acsA1 (Acetyl-coenzyme A synthetase 1), Pseudomonas putida [Q88EH6]

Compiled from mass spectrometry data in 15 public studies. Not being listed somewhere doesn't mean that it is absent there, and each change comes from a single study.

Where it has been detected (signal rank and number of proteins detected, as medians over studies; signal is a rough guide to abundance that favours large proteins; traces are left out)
- cultured cells	rank 170 of 2000 (15 studies, middle half 140 to 280)

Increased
- L-malate added to D-alanine vs D-alanine alone — engineered Pseudomonas putida KT2440 strain grown in M9 minimal medium — 1.8x (n=3)
- acetate vs glucose as carbon source — Pseudomonas putida KT2440 wild-type strain cultures — 15x (n=3)
- 1 g/L isoprenol vs no isoprenol — Pseudomonas putida KT2440 carrying an empty vector — 3.5x (n=4)
- 24 h vs 8 h in tubes — Pseudomonas putida KT2440 engineered strain 2595 — 2x (n=3)
- 48 h vs 8 h in tubes — Pseudomonas putida KT2440 engineered strain 2595 — 1.5x (n=3)
- acetate vs glucose as sole carbon source — rhamnolipid-producing Pseudomonas putida JAG1 (KT2440 derivative) cells grown in M9 mineral medium — 5.7x (n=5)

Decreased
- fleQ deletion vs parent strain — engineered Pseudomonas putida KT2440 strain 2162 cells — 2.5x (n=4)
- isoprenol vs no isoprenol — Pseudomonas putida KT2440 strain HGL0496 cultured in M9 glucose medium — 3.1x (n=3)
- isoprenol vs no isoprenol — Pseudomonas putida KT2440 strain HGL0500 cultured in M9 glucose medium — 4x (n=3)
- isoprenol vs no isoprenol — Pseudomonas putida KT2440 strain HGL0638 cultured in M9 glucose medium — 18x (n=3)
- isoprenol vs no isoprenol — Pseudomonas putida KT2440 strain HGL0640 cultured in M9 glucose medium — 5.6x (n=3)
- CRISPRi of PP_0812, PP_0815 vs control strain — Pseudomonas putida KT2440 isoprenol-producing CRISPRi strains — 2.1x (n=3)
- CRISPRi PP_0368+PP_0751+PP_4189 vs control strain — Pseudomonas putida KT2440 CRISPRi strains engineered for isoprenol production — 2.2x (n=3)
- CRISPRi PP_0368+PP_0812+PP_0813+PP_0815 vs control strain — Pseudomonas putida KT2440 CRISPRi strains engineered for isoprenol production — 1.8x (n=3)
- CRISPRi PP_0368+PP_0812+PP_0815+PP_2136 vs control strain — Pseudomonas putida KT2440 CRISPRi strains engineered for isoprenol production — 1.6x (n=3)
- CRISPRi PP_0813+PP_0814+PP_0815 vs control strain — Pseudomonas putida KT2440 CRISPRi strains engineered for isoprenol production — 2x (n=3)
- CRISPRi PP_0814+PP_0815+PP_1506 vs control strain — Pseudomonas putida KT2440 CRISPRi strains engineered for isoprenol production — 1.8x (n=3)
- 30 mM NaF vs no NaF in PP_3125 deletion — Pseudomonas putida KT2440 cells in early exponential growth — 1.9x (n=3)
- acetate-evolved clone vs parental strain, both grown in 100 mM acetate — genome-reduced Pseudomonas putida KT2440 SEM1.4 cells grown on acetate minimal medium — 2.3x (n=4)